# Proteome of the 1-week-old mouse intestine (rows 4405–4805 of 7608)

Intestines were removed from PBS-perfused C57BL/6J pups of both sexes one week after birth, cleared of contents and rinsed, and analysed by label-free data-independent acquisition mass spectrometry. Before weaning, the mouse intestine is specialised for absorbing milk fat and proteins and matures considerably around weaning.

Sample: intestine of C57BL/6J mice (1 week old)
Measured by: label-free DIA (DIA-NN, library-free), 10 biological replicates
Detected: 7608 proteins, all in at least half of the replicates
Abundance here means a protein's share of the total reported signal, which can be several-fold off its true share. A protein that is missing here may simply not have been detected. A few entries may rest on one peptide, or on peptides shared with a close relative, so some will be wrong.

gene name	protein id	protein	amount (ppm)	found in
Sumf1	Q8R0F3	Formylglycine-generating enzyme	13	10/10
Cst3	P21460	Cystatin-C	13	10/10
Mrpl19	Q9D338	Large ribosomal subunit protein bL19m	13	10/10
Rnf13	O54965	E3 ubiquitin-protein ligase RNF13	13	10/10
Mettl27	Q8BGM4	Methyltransferase-like 27	13	10/10
Msh6	P54276	DNA mismatch repair protein Msh6	13	10/10
Mycbp2	Q7TPH6	E3 ubiquitin-protein ligase MYCBP2	12	10/10
Smap	Q9R0P4	Small acidic protein	12	9/10
Hcrtr2	P58308	Orexin receptor type 2	12	10/10
Lzts3	A2AHG0	Leucine zipper putative tumor suppressor 3	12	10/10
Psmg1	Q9JK23	Proteasome assembly chaperone 1	12	8/10
Exoc6b	A6H5Z3	Exocyst complex component 6B	12	10/10
Nae1	Q8VBW6	NEDD8-activating enzyme E1 regulatory subunit	12	10/10
Nudt7	Q99P30	Peroxisomal coenzyme A diphosphatase NUDT7	12	10/10
Xaf1	Q5NBU8	XIAP-associated factor 1	12	10/10
Zfr	O88532	Zinc finger RNA-binding protein	12	10/10
Ndufa4l2	Q4FZG9	NADH dehydrogenase [ubiquinone] 1 alpha subcomplex subunit 4-like 2	12	10/10
Naa25	Q8BWZ3	N-alpha-acetyltransferase 25, NatB auxiliary subunit	12	10/10
Cmtr1	Q9DBC3	Cap-specific mRNA (nucleoside-2'-O-)-methyltransferase 1	12	10/10
Zbed3	Q9D0L1	Zinc finger BED domain-containing protein 3	12	10/10
Mgat5	Q8R4G6	Alpha-1,6-mannosylglycoprotein 6-beta-N-acetylglucosaminyltransferase A	12	9/10
Kyat1	Q8BTY1	Kynurenine--oxoglutarate transaminase 1	12	9/10
Cyp2d26	Q8CIM7	Cytochrome P450 2D26	12	10/10
Rdh14	Q9ERI6	Retinol dehydrogenase 14	12	10/10
Foxo3	Q9WVH4	Forkhead box protein O3	12	10/10
Ces2a	Q8QZR3	Pyrethroid hydrolase Ces2a	12	10/10
Lrrc75a	Q7TSF4	Leucine-rich repeat-containing protein 75A	12	10/10
Gins3	Q9CY94	DNA replication complex GINS protein PSF3	12	10/10
Col6a5	A6H584	Collagen alpha-5(VI) chain	12	10/10
Myom3	A2ABU4	Myomesin-3	12	10/10
Jund	P15066	Transcription factor JunD	12	10/10
Igkv12-44	A0A140T8M2	Immunoglobulin kappa variable 12-44	12	10/10
Dcp1a	Q91YD3	mRNA-decapping enzyme 1A	12	10/10
Polr2e	Q80UW8	DNA-directed RNA polymerases I, II, and III subunit RPABC1	12	10/10
Gmeb1	Q9JL60	Glucocorticoid modulatory element-binding protein 1	12	9/10
Acadsb	Q9DBL1	Short/branched chain specific acyl-CoA dehydrogenase, mitochondrial	12	8/10
Smarcd2	Q99JR8	SWI/SNF-related matrix-associated actin-dependent regulator of chromatin subfamily D member 2	12	10/10
Ppp5c	Q60676	Serine/threonine-protein phosphatase 5	12	10/10
Hspa12b	Q9CZJ2	Heat shock 70 kDa protein 12B	12	10/10
Psph	Q99LS3	Phosphoserine phosphatase	12	10/10
Btn1a1	Q62556	Butyrophilin subfamily 1 member A1	12	10/10
Eva1a	Q91WM6	Protein eva-1 homolog A	12	10/10
Zfpl1	Q9DB43	Zinc finger protein-like 1	12	10/10
Il16	O54824	Pro-interleukin-16	12	10/10
Adat2	Q6P6J0	tRNA-specific adenosine deaminase 2	12	10/10
Taf4	E9QAP7	TATA-box-binding protein-associated factor 4	12	10/10
Znrf2	Q71FD5	E3 ubiquitin-protein ligase ZNRF2	12	10/10
Memo1	Q91VH6	Protein MEMO1	12	9/10
Rai14	Q9EP71	Ankycorbin	12	10/10
Dcxr	Q91X52	L-xylulose reductase	12	10/10
Ctps1	P70698	CTP synthase 1	12	10/10
Polr1d	P97304	DNA-directed RNA polymerases I and III subunit RPAC2	12	10/10
Acsf3	Q3URE1	Malonate--CoA ligase ACSF3, mitochondrial	12	9/10
Cul4a	Q3TCH7	Cullin-4A	12	10/10
Esf1	Q3V1V3	ESF1 homolog	12	10/10
Arhgap39	P59281	Rho GTPase-activating protein 39	12	7/10
Esyt2	Q3TZZ7	Extended synaptotagmin-2	12	9/10
Itch	Q8C863	E3 ubiquitin-protein ligase Itchy	12	10/10
Slc1a5	P51912	Neutral amino acid transporter B(0)	12	10/10
Cobl	Q5NBX1	Protein cordon-bleu	12	10/10
Gnl1	P36916	Guanine nucleotide-binding protein-like 1	12	10/10
Tmcc1	Q69ZZ6	Transmembrane and coiled-coil domains protein 1	12	10/10
Nifk	Q91VE6	MKI67 FHA domain-interacting nucleolar phosphoprotein	12	9/10
Akr1c14	Q91WT7	3-alpha-hydroxysteroid dehydrogenase type 1	12	10/10
Pde4dip	Q80YT7	Myomegalin	12	10/10
Med10	Q9CXU0	Mediator of RNA polymerase II transcription subunit 10	12	10/10
Ash2l	Q91X20	Set1/Ash2 histone methyltransferase complex subunit ASH2	12	10/10
Acp3	Q8CE08	Prostatic acid phosphatase	12	10/10
Sap30l	Q5SQF8	Histone deacetylase complex subunit SAP30L	12	9/10
Qrich1	Q3UA37	Transcriptional regulator QRICH1	12	10/10
Supv3l1	Q80YD1	ATP-dependent RNA helicase SUPV3L1, mitochondrial	12	10/10
Map3k7	Q62073	Mitogen-activated protein kinase kinase kinase 7	12	10/10
Snx17	Q8BVL3	Sorting nexin-17	12	9/10
Man2a1	P27046	Alpha-mannosidase 2	12	10/10
Agk	Q9ESW4	Acylglycerol kinase, mitochondrial	12	10/10
Oas1a	P11928	2'-5'-oligoadenylate synthase 1A	12	10/10
Ankle2	Q6P1H6	Ankyrin repeat and LEM domain-containing protein 2	12	10/10
Art3	Q8R2G4	Ecto-ADP-ribosyltransferase 3	12	10/10
Cdh2	P15116	Cadherin-2	12	10/10
Tmem214	Q8BM55	Transmembrane protein 214	12	10/10
Wiz	O88286	Protein Wiz	12	10/10
Rasgrp2	Q9QUG9	RAS guanyl-releasing protein 2	12	10/10
Ncbp1	Q3UYV9	Nuclear cap-binding protein subunit 1	12	10/10
Pde5a	Q8CG03	cGMP-specific 3',5'-cyclic phosphodiesterase	12	10/10
Itgam	P05555	Integrin alpha-M	12	10/10
Slc23a4	A0A0J9YUX7	Solute carrier family 23 member 4	12	9/10
Pelp1	Q9DBD5	Proline-, glutamic acid- and leucine-rich protein 1	12	10/10
Sash1	P59808	SAM and SH3 domain-containing protein 1	12	10/10
Eloa	Q8CB77	Elongin-A	12	10/10
Sema4b	Q62179	Semaphorin-4B	12	10/10
Ogfod3	Q9D136	2-oxoglutarate and iron-dependent oxygenase domain-containing protein 3	12	10/10
Pofut1	Q91ZW2	GDP-fucose protein O-fucosyltransferase 1	12	7/10
Scrn2	Q8VCA8	Secernin-2	12	10/10
Ighv1-42	A0A075B5V6	Immunoglobulin heavy variable V1-42	12	10/10
Pdzd8	B9EJ80	PDZ domain-containing protein 8	12	10/10
Riok3	Q9DBU3	Serine/threonine-protein kinase RIO3	12	10/10
Eif2b5	Q8CHW4	Translation initiation factor eIF2B subunit epsilon	12	10/10
C2cd3	Q52KB6	C2 domain-containing protein 3	12	8/10
Pigs	Q6PD26	GPI-anchor transamidase component PIGS	12	10/10
Scyl1	Q9EQC5	N-terminal kinase-like protein	12	10/10
Afm	O89020	Afamin	12	10/10
Mta1	Q8K4B0	Metastasis-associated protein MTA1	12	10/10
Mrps12	O35680	Small ribosomal subunit protein uS12m	12	9/10
Ceacam20	Q9D2Z1	Cell adhesion molecule CEACAM20	12	10/10
Slc26a2	Q62273	Sulfate transporter	12	10/10
Pik3r1	P26450	Phosphatidylinositol 3-kinase regulatory subunit alpha	12	10/10
Thbs1	P35441	Thrombospondin-1	12	9/10
Polr3k	Q9CQZ7	DNA-directed RNA polymerase III subunit RPC10	12	10/10
Ncoa5	Q91W39	Nuclear receptor coactivator 5	12	10/10
Sfr1	Q8BP27	Swi5-dependent recombination DNA repair protein 1 homolog	12	10/10
Nfam1	Q8R4V1	NFAT activation molecule 1	12	10/10
Grk2	Q99MK8	Beta-adrenergic receptor kinase 1	12	10/10
Hacd3	Q8K2C9	Very-long-chain (3R)-3-hydroxyacyl-CoA dehydratase 3	12	8/10
Agpat1	O35083	1-acyl-sn-glycerol-3-phosphate acyltransferase alpha	12	10/10
Uros	P51163	Uroporphyrinogen-III synthase	12	10/10
Rraga	Q80X95	Ras-related GTP-binding protein A	12	8/10
Ddhd2	Q80Y98	Triacylglycerol hydrolase DDHD2	12	10/10
Vamp5	Q9Z2P8	Vesicle-associated membrane protein 5	12	10/10
Ythdc1	E9Q5K9	YTH domain-containing protein 1	12	9/10
Utp20	Q5XG71	Small subunit processome component 20 homolog	12	9/10
Smyd5	Q3TYX3	Protein-lysine N-trimethyltransferase SMYD5	12	10/10
Mtrex	Q9CZU3	Exosome RNA helicase MTR4	12	10/10
Anapc2	Q8BZQ7	Anaphase-promoting complex subunit 2	12	10/10
Poglut3	G5E897	Protein O-glucosyltransferase 3	12	10/10
Uqcc3	Q8K2T4	Ubiquinol-cytochrome-c reductase complex assembly factor 3	12	10/10
Ecm1	Q61508	Extracellular matrix protein 1	12	10/10
Irf9	Q61179	Interferon regulatory factor 9	12	10/10
Fam89b	Q9QUI1	Leucine repeat adapter protein 25	12	9/10
Tcf12	Q61286	Transcription factor 12	12	10/10
Mfap4	Q9D1H9	Microfibril-associated glycoprotein 4	12	10/10
Rac2	Q05144	Ras-related C3 botulinum toxin substrate 2	12	10/10
Tapbp	Q9R233	Tapasin	12	10/10
Q9CYS6	Q9CYS6	Uncharacterized protein C2orf72 homolog	12	10/10
Pisd	Q8BSF4	Phosphatidylserine decarboxylase proenzyme, mitochondrial	12	8/10
Gopc	Q8BH60	Golgi-associated PDZ and coiled-coil motif-containing protein	12	10/10
Polr1c	P52432	DNA-directed RNA polymerases I and III subunit RPAC1	12	10/10
Pip4p1	Q3TWL2	Type 1 phosphatidylinositol 4,5-bisphosphate 4-phosphatase	12	10/10
Pacsin3	Q99JB8	Protein kinase C and casein kinase II substrate protein 3	12	10/10
Brd2	Q7JJ13	Bromodomain-containing protein 2	12	10/10
Gramd2b	Q6PEM6	GRAM domain-containing protein 2B	12	10/10
Ermp1	Q3UVK0	Endoplasmic reticulum metallopeptidase 1	12	10/10
Gnptg	Q6S5C2	N-acetylglucosamine-1-phosphotransferase subunit gamma	12	10/10
Prr15	Q9D1T5	Proline-rich protein 15	12	10/10
Fahd2a	Q3TC72	Oxaloacetate tautomerase Fahd2a, mitochondrial	12	10/10
Ephb3	P54754	Ephrin type-B receptor 3	12	8/10
Chd3	B1AR17	DNA helicase	12	10/10
Ptprj	Q64455	Receptor-type tyrosine-protein phosphatase eta	12	10/10
Fam110a	Q8R184	Protein FAM110A	12	10/10
Casp2	P29594	Caspase-2	12	10/10
Fam83g	Q5SWY7	Protein FAM83G	12	10/10
Mrpl3	Q99N95	Large ribosomal subunit protein uL3m	12	9/10
Phldb1	Q6PDH0	Pleckstrin homology-like domain family B member 1	12	10/10
Retsat	Q64FW2	All-trans-retinol 13,14-reductase	12	9/10
Fam83h	Q148V8	Protein FAM83H	12	10/10
Zkscan1	Q8BGS3	Zinc finger protein with KRAB and SCAN domains 1	12	10/10
Mgat3	Q10470	Beta-1,4-mannosyl-glycoprotein 4-beta-N-acetylglucosaminyltransferase	12	10/10
Naa30	Q8CES0	N-alpha-acetyltransferase 30	12	10/10
Ufsp2	Q99K23	Ufm1-specific protease 2	12	10/10
Tbl1x	Q9QXE7	F-box-like/WD repeat-containing protein TBL1X	12	10/10
Gal3st2	Q6XQH0	Galactose-3-O-sulfotransferase 2	12	10/10
Dap3	Q9ER88	Small ribosomal subunit protein mS29	12	10/10
Rybp	Q8CCI5	RING1 and YY1-binding protein	12	9/10
Rab4b	Q91ZR1	Ras-related protein Rab-4B	12	8/10
Ppp4r3a	Q6P2K6	Serine/threonine-protein phosphatase 4 regulatory subunit 3A	12	10/10
Romo1	P60603	Reactive oxygen species modulator 1	12	10/10
Rnf14	Q9JI90	E3 ubiquitin-protein ligase RNF14	12	10/10
Lnx1	O70263	E3 ubiquitin-protein ligase LNX	12	8/10
Rabgap1l	A6H6A9	Rab GTPase-activating protein 1-like	12	10/10
Hat1	Q8BY71	Histone acetyltransferase type B catalytic subunit	11	9/10
Znf865	Q3U3I9	Zinc finger protein 865	11	8/10
Exosc7	Q9D0M0	Exosome complex exonuclease RRP42	11	8/10
Ubap1	Q8BH48	Ubiquitin-associated protein 1	11	10/10
Gmpr2	Q99L27	GMP reductase 2	11	8/10
Setd3	Q91WC0	Actin-histidine N-methyltransferase	11	10/10
Wdr18	Q4VBE8	WD repeat-containing protein 18	11	10/10
Med21	Q9CQ39	Mediator of RNA polymerase II transcription subunit 21	11	10/10
Clp1	Q99LI9	Polyribonucleotide 5'-hydroxyl-kinase Clp1	11	9/10
Cog3	Q8CI04	Conserved oligomeric Golgi complex subunit 3	11	10/10
Kat7	Q5SVQ0	Histone acetyltransferase KAT7	11	10/10
Fam20b	Q8VCS3	Glycosaminoglycan xylosylkinase	11	10/10
Ccdc86	Q9JJ89	Coiled-coil domain-containing protein 86	11	10/10
Homer1	Q9Z2Y3	Homer protein homolog 1	11	10/10
Edem3	Q2HXL6	ER degradation-enhancing alpha-mannosidase-like protein 3	11	10/10
Pwp1	Q99LL5	Periodic tryptophan protein 1 homolog	11	10/10
Mmtag2	Q99LX5	Multiple myeloma tumor-associated protein 2 homolog	11	10/10
Wipi2	Q80W47	WD repeat domain phosphoinositide-interacting protein 2	11	10/10
Enpp7	Q3TIW9	Ectonucleotide pyrophosphatase/phosphodiesterase family member 7	11	10/10
Chchd10	Q7TNL9	Coiled-coil-helix-coiled-coil-helix domain-containing 10	11	7/10
Pnpt1	Q8K1R3	Polyribonucleotide nucleotidyltransferase 1, mitochondrial	11	8/10
Pcca	Q91ZA3	Propionyl-CoA carboxylase alpha chain, mitochondrial	11	9/10
Cwc25	Q9DBF7	Pre-mRNA-splicing factor CWC25 homolog	11	10/10
Ythdf1	P59326	YTH domain-containing family protein 1	11	10/10
Prcc	Q9EQC8	Papillary Renal Cell carcinoma (Translocation-associated)	11	10/10
Fgd4	Q91ZT5	FYVE, RhoGEF and PH domain-containing protein 4	11	10/10
Pdp2	Q504M2	[Pyruvate dehydrogenase [acetyl-transferring]]-phosphatase 2, mitochondrial	11	10/10
Zfyve16	Q80U44	Zinc finger FYVE domain-containing protein 16	11	10/10
Cstf3	Q99LI7	Cleavage stimulation factor subunit 3	11	9/10
Selenot	P62342	Thioredoxin reductase-like selenoprotein T	11	10/10
Itgb6	Q9Z0T9	Integrin beta-6	11	10/10
Klf3	Q60980	Krueppel-like factor 3	11	10/10
Pum2	Q80U58	Pumilio homolog 2	11	10/10
Isg20l2	Q3U1G5	Interferon-stimulated 20 kDa exonuclease-like 2	11	10/10
Exoc4	O35382	Exocyst complex component 4	11	10/10
Muc5b	E9Q5I3	Mucin 5, subtype B, tracheobronchial	11	10/10
Bcl2l14	Q9CPT0	Apoptosis facilitator Bcl-2-like protein 14	11	10/10
Nme3	Q9WV85	Nucleoside diphosphate kinase 3	11	10/10
Mthfd2	P18155	Bifunctional methylenetetrahydrofolate dehydrogenase/cyclohydrolase, mitochondrial	11	10/10
Nectin1	Q9JKF6	Nectin-1	11	10/10
Ankzf1	Q80UU1	tRNA endonuclease ANKZF1	11	10/10
Csnk1d	Q9DC28	Casein kinase I isoform delta	11	10/10
Ighv7-3	A0A075B5R2	Immunoglobulin heavy variable 7-3	11	7/10
Rsrc1	Q9DBU6	Serine/Arginine-related protein 53	11	10/10
Cdc16	Q8R349	Cell division cycle protein 16 homolog	11	9/10
Apba3	O88888	Amyloid-beta A4 precursor protein-binding family A member 3	11	10/10
Gon7	P0C8B4	EKC/KEOPS complex subunit GON7	11	10/10
Zfp36l2	P23949	mRNA decay activator protein ZFP36L2	11	10/10
Rnasek	Q8K3C0	Ribonuclease kappa	11	8/10
Rbm22	Q8BHS3	Pre-mRNA-splicing factor RBM22	11	10/10
Vgll4	Q80V24	Transcription cofactor vestigial-like protein 4	11	10/10
Thsd4	Q3UTY6	Thrombospondin type-1 domain-containing protein 4	11	10/10
Smad1	P70340	Mothers against decapentaplegic homolog 1	11	10/10
Cfb	P04186	Complement factor B	11	10/10
Trappc12	Q8K2L8	Trafficking protein particle complex subunit 12	11	10/10
Fbxo22	Q78JE5	F-box only protein 22	11	10/10
Ppp1r8	Q8R3G1	Nuclear inhibitor of protein phosphatase 1	11	10/10
Acap2	Q6ZQK5	Arf-GAP with coiled-coil, ANK repeat and PH domain-containing protein 2	11	10/10
Osbpl6	Q8BXR9	Oxysterol-binding protein-related protein 6	11	10/10
Dcx	O88809	Neuronal migration protein doublecortin	11	10/10
Caap1	Q8VDY9	Caspase activity and apoptosis inhibitor 1	11	10/10
Xab2	Q9DCD2	Pre-mRNA-splicing factor SYF1	11	9/10
Hmox1	P14901	Heme oxygenase 1	11	10/10
Sms	P97355	Spermine synthase	11	10/10
Atg16l1	Q8C0J2	Autophagy-related protein 16-1	11	10/10
Slc38a10	Q5I012	Solute carrier family 38 member 10	11	10/10
Slc31a1	Q8K211	High affinity copper uptake protein 1	11	10/10
Ranbp10	Q6VN19	Ran-binding protein 10	11	10/10
Plac9	Q8K262	Placenta-specific protein 9	11	10/10
Phyh	O35386	Phytanoyl-CoA dioxygenase, peroxisomal	11	10/10
Mlycd	Q99J39	Malonyl-CoA decarboxylase, mitochondrial	11	8/10
Slc8a1	P70414	Sodium/calcium exchanger 1	11	10/10
Pxk	Q8BX57	PX domain-containing protein kinase-like protein	11	10/10
Coq5	Q9CXI0	2-methoxy-6-polyprenyl-1,4-benzoquinol methylase, mitochondrial	11	10/10
Maged2	Q9ER67	MAGE family member D2	11	10/10
Dhodh	O35435	Dihydroorotate dehydrogenase (quinone), mitochondrial	11	10/10
Sphk2	Q9JIA7	Sphingosine kinase 2	11	10/10
Atp8b1	Q148W0	Phospholipid-transporting ATPase IC	11	9/10
Snap47	Q8R570	Synaptosomal-associated protein 47	11	10/10
E2f4	Q8R0K9	Transcription factor E2F4	11	10/10
Pptc7	Q6NVE9	Protein phosphatase PTC7 homolog	11	10/10
Sanbr	Q68FF0	SANT and BTB domain regulator of class switch recombination	11	8/10
Ptprg	Q05909	Receptor-type tyrosine-protein phosphatase gamma	11	10/10
Rrp1b	Q91YK2	Ribosomal RNA processing protein 1 homolog B	11	10/10
Ado	Q6PDY2	2-aminoethanethiol dioxygenase	11	10/10
Pcif1	P59114	mRNA (2'-O-methyladenosine-N(6)-)-methyltransferase	11	10/10
Pld4	Q8BG07	5'-3' exonuclease PLD4	11	10/10
Srgap2	Q91Z67	SLIT-ROBO Rho GTPase-activating protein 2	11	10/10
Ppp4c	P97470	Serine/threonine-protein phosphatase 4 catalytic subunit	11	9/10
Tmem160	Q9D938	Transmembrane protein 160	11	8/10
Cep350	E9Q309	Centrosome-associated protein 350	11	10/10
Retreg3	Q9CQV4	Reticulophagy regulator 3	11	10/10
Rnf214	Q8BFU3	RING finger protein 214	11	10/10
Dvl3	Q61062	Segment polarity protein dishevelled homolog DVL-3	11	10/10
Nfkb1	P25799	Nuclear factor NF-kappa-B p105 subunit	11	10/10
Itih3	Q61704	Inter-alpha-trypsin inhibitor heavy chain H3	11	10/10
Cnot2	Q8C5L3	CCR4-NOT transcription complex subunit 2	11	10/10
Fhit	O89106	Bis(5'-adenosyl)-triphosphatase	11	10/10
Ehmt2	Q9Z148	Histone-lysine N-methyltransferase EHMT2	11	10/10
Slc7a5	Q9Z127	Large neutral amino acids transporter small subunit 1	11	5/10
Nkap	Q9D0F4	NF-kappa-B-activating protein	11	10/10
Myd88	P22366	Myeloid differentiation primary response protein MyD88	11	10/10
Zfand1	Q8BFR6	AN1-type zinc finger protein 1	11	10/10
Arhgap25	Q8BYW1	Rho GTPase-activating protein 25	11	10/10
Rnf40	Q3U319	E3 ubiquitin-protein ligase BRE1B	11	10/10
Cog1	Q9Z160	Conserved oligomeric Golgi complex subunit 1	11	10/10
Cyp51a1	Q8K0C4	Lanosterol 14-alpha demethylase	11	9/10
P3h4	Q8K2B0	Endoplasmic reticulum protein SC65	11	10/10
Tbc1d22a	Q8R5A6	TBC1 domain family member 22A	11	10/10
Impa2	Q91UZ5	Inositol monophosphatase 2	11	10/10
Dusp23	Q6NT99	Dual specificity protein phosphatase 23	11	10/10
Nudcd1	Q6PIP5	NudC domain-containing protein 1	11	10/10
Spty2d1	Q68FG3	Protein SPT2 homolog	11	10/10
Deptor	Q570Y9	DEP domain-containing mTOR-interacting protein	11	10/10
Ptpn2	Q06180	Tyrosine-protein phosphatase non-receptor type 2	11	10/10
Mpp7	Q8BVD5	MAGUK p55 subfamily member 7	11	10/10
Kank3	Q9Z1P7	KN motif and ankyrin repeat domain-containing protein 3	11	10/10
Tnpo3	Q6P2B1	Transportin-3	11	10/10
Flot1	O08917	Flotillin-1	11	10/10
Znf532	Q6NXK2	Zinc finger protein 532	11	9/10
Scamp1	Q8K021	Secretory carrier-associated membrane protein 1	11	10/10
Coq8b	Q566J8	Atypical kinase COQ8B, mitochondrial	11	10/10
Mrpl13	Q9D1P0	Large ribosomal subunit protein uL13m	11	10/10
Ccdc186	Q8C9S4	Coiled-coil domain-containing protein 186	11	10/10
Vgf	Q0VGU4	Neurosecretory protein VGF	11	10/10
Bhlhe40	O35185	Class E basic helix-loop-helix protein 40	11	10/10
Ogt	Q8CGY8	UDP-N-acetylglucosamine--peptide N-acetylglucosaminyltransferase 110 kDa subunit	11	10/10
Araf	P04627	Serine/threonine-protein kinase A-Raf	11	10/10
Slc33a1	Q99J27	Acetyl-coenzyme A transporter 1	11	9/10
Ncam2	O35136	Neural cell adhesion molecule 2	11	10/10
Spc24	Q9D083	Kinetochore protein Spc24	11	10/10
Kin	Q8K339	DNA/RNA-binding protein KIN17	11	10/10
Kif5c	P28738	Kinesin heavy chain isoform 5C	11	8/10
Plekhh2	Q8C115	Pleckstrin homology domain-containing family H member 2	11	10/10
Lonp2	Q9DBN5	Lon protease homolog 2, peroxisomal	11	10/10
Magi3	Q9EQJ9	Membrane-associated guanylate kinase, WW and PDZ domain-containing protein 3	11	10/10
Atf7ip	Q7TT18	Activating transcription factor 7-interacting protein 1	11	10/10
Usp39	Q3TIX9	Ubiquitin carboxyl-terminal hydrolase 39	11	10/10
Dcaf1	Q80TR8	DDB1- and CUL4-associated factor 1	11	10/10
Mindy1	Q76LS9	Ubiquitin carboxyl-terminal hydrolase MINDY-1	11	10/10
Srek1	Q8BZX4	Splicing regulatory glutamine/lysine-rich protein 1	11	10/10
Pxmp4	Q9JJW0	Peroxisomal membrane protein 4	11	8/10
Ciao1	Q99KN2	Probable cytosolic iron-sulfur protein assembly protein CIAO1	11	9/10
Ptpn1	P35821	Tyrosine-protein phosphatase non-receptor type 1	11	9/10
Armc6	Q8BNU0	Armadillo repeat-containing protein 6	11	10/10
Npepl1	Q6NSR8	Probable aminopeptidase NPEPL1	11	10/10
Fndc3a	Q8BX90	Fibronectin type-III domain-containing protein 3A	11	10/10
Tbcd	Q8BYA0	Tubulin-specific chaperone D	11	10/10
Sprr1a	Q62266	Cornifin-A	11	5/10
Eif2b4	Q61749	Translation initiation factor eIF2B subunit delta	11	10/10
Arhgef18	Q6P9R4	Rho guanine nucleotide exchange factor 18	11	10/10
Scamp3	O35609	Secretory carrier-associated membrane protein 3	11	10/10
Btnl1	Q7TST0	Butyrophilin-like protein 1	11	10/10
Manba	Q8K2I4	Beta-mannosidase	11	9/10
Igf2	P09535	Insulin-like growth factor 2	11	10/10
Ncaph	Q8C156	Condensin complex subunit 2	11	10/10
Tppp2	Q0P5Y3	Tubulin polymerization-promoting protein family member 2	11	10/10
Col24a1	Q30D77	Collagen alpha-1(XXIV) chain	11	8/10
Heatr3	Q8BQM4	HEAT repeat-containing protein 3	11	10/10
Ago2	Q8CJG0	Protein argonaute-2	11	10/10
Aatf	Q9JKX4	Protein AATF	11	10/10
Mtmr3	Q8K296	Phosphatidylinositol-3,5-bisphosphate 3-phosphatase MTMR3	11	10/10
Rad50	P70388	DNA repair protein RAD50	11	10/10
Slc37a2	Q9WU81	Glucose-6-phosphate exchanger SLC37A2	11	10/10
Acnat1	A2AKK5	Acyl-coenzyme A amino acid N-acyltransferase 1	11	10/10
Kif3b	Q61771	Kinesin-like protein KIF3B	11	10/10
Cgnl1	Q6AW69	Cingulin-like protein 1	11	10/10
Gnaz	O70443	Guanine nucleotide-binding protein G(z) subunit alpha	11	6/10
Aamp	J3QN89	Angio-associated migratory protein	11	10/10
Gstm4	Q8R5I6	Glutathione S-transferase Mu 4	11	10/10
Bche	Q03311	Cholinesterase	11	10/10
Ube2b	P63147	Ubiquitin-conjugating enzyme E2 B	11	6/10
Psat1	Q99K85	Phosphoserine aminotransferase	11	9/10
Rexo4	Q6PAQ4	RNA exonuclease 4	11	10/10
Fmnl3	Q6ZPF4	Formin-like protein 3	11	9/10
Tpbg	Q9Z0L0	Trophoblast glycoprotein	11	10/10
Rhot1	Q8BG51	Mitochondrial Rho GTPase 1	11	10/10
Samd4b	Q80XS6	Protein Smaug homolog 2	11	10/10
Ostm1	Q8BGT0	Osteopetrosis-associated transmembrane protein 1	11	9/10
Rbsn	Q80Y56	Rabenosyn-5	11	10/10
Ppp2r5a	Q6PD03	Serine/threonine-protein phosphatase 2A 56 kDa regulatory subunit alpha isoform	11	10/10
Malsu1	Q9CWV0	Mitochondrial assembly of ribosomal large subunit protein 1	11	10/10
Csf1r	P09581	Macrophage colony-stimulating factor 1 receptor	11	10/10
Mrpl39	Q9JKF7	Large ribosomal subunit protein mL39	11	10/10
Dhx30	Q99PU8	ATP-dependent RNA helicase DHX30	10	10/10
Acss2	Q9QXG4	Acetyl-coenzyme A synthetase, cytoplasmic	10	9/10
Commd7	Q8BG94	COMM domain-containing protein 7	10	10/10
Fam110c	Q8VE94	Protein FAM110C	10	9/10
Birc6	O88738	Dual E2 ubiquitin-conjugating enzyme/E3 ubiquitin-protein ligase BIRC6	10	10/10
Eif4enif1	Q9EST3	Eukaryotic translation initiation factor 4E transporter	10	10/10
Oxa1l	Q8BGA9	Mitochondrial inner membrane protein OXA1L	10	8/10
Smc4	Q8CG47	Structural maintenance of chromosomes protein 4	10	10/10
Cd99l2	Q8BIF0	CD99 antigen-like protein 2	10	8/10
Mzb1	Q9D8I1	Marginal zone B- and B1-cell-specific protein	10	6/10
Limch1	Q3UH68	LIM and calponin homology domains-containing protein 1	10	10/10
Gemin5	Q8BX17	Gem-associated protein 5	10	10/10
4930544G11Rik	Q9CR99	RIKEN cDNA 4930544G11 gene	10	10/10
Wdr7	Q920I9	WD repeat-containing protein 7	10	10/10
Taf12	Q8VE65	Transcription initiation factor TFIID subunit 12	10	10/10
Clasp2	Q8BRT1	CLIP-associating protein 2	10	10/10
Morc3	F7BJB9	MORC family CW-type zinc finger protein 3	10	10/10
Calcb	Q99MP3	Calcitonin gene-related peptide 2	10	7/10
Abcb8	Q9CXJ4	Mitochondrial potassium channel ATP-binding subunit	10	8/10
Mroh1	E0CZ22	Maestro heat-like repeat-containing protein family member 1	10	10/10
Galnt7	Q80VA0	N-acetylgalactosaminyltransferase 7	10	10/10
Krt4	P07744	Keratin, type II cytoskeletal 4	10	9/10
Tmem87a	Q8BXN9	Transmembrane protein 87A	10	10/10
Nup43	P59235	Nucleoporin Nup43	10	10/10
Mbl2	P41317	Mannose-binding protein C	10	10/10
Gulp1	Q8K2A1	PTB domain-containing engulfment adapter protein 1	10	10/10
Dip2c	E9PWR4	Disco-interacting protein 2 homolog C	10	10/10
Tbc1d2	B1AVH7	TBC1 domain family member 2A	10	10/10
Mlf2	Q99KX1	Myeloid leukemia factor 2	10	10/10
Mnat1	P51949	CDK-activating kinase assembly factor MAT1	10	10/10
Avl9	Q80U56	Late secretory pathway protein AVL9 homolog	10	10/10
Mff	Q6PCP5	Mitochondrial fission factor	10	10/10
Prpf4	Q9DAW6	U4/U6 small nuclear ribonucleoprotein Prp4	10	10/10
Elmo1	Q8BPU7	Engulfment and cell motility protein 1	10	10/10
Rbp3	P49194	Retinol-binding protein 3	10	5/10
Tnrc6b	Q8BKI2	Trinucleotide repeat-containing gene 6B protein	10	10/10
Mfsd10	Q9D2V8	Major facilitator superfamily domain-containing protein 10	10	9/10
Afap1	Q80YS6	Actin filament-associated protein 1	10	10/10
Asap1	Q9QWY8	Arf-GAP with SH3 domain, ANK repeat and PH domain-containing protein 1	10	10/10
Nfia	Q02780	Nuclear factor 1 A-type	10	9/10
Hectd4	E9Q2E4	HECT domain E3 ubiquitin protein ligase 4	10	10/10
Mrpl4	Q9DCU6	Large ribosomal subunit protein uL4m	10	10/10
Smpd3	Q9JJY3	Sphingomyelin phosphodiesterase 3	10	10/10
Crybg1	A0A0G2JG52	Crystallin beta-gamma domain-containing 1	10	10/10
Rps19bp1	Q8C6B9	Active regulator of SIRT1	10	10/10
Sema7a	Q9QUR8	Semaphorin-7A	10	10/10
Nrm	Q8VC65	Nurim	10	7/10
Lsm14b	Q8CGC4	Protein LSM14 homolog B	10	10/10
Exosc8	Q9D753	Exosome complex component RRP43	10	10/10